Title: Os02g0252100, Os02g0252100 protein, Oryza sativa

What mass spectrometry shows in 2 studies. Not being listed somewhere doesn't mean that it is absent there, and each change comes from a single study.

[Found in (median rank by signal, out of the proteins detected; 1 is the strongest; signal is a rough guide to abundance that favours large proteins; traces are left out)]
* shoot; rank 2200 of 4300 (1 study)
* shoot (Oryza sativa with Rhizoctonia solani); rank 2300 of 4300 (1 study)
* leaf; rank 3200 of 6200 (1 study)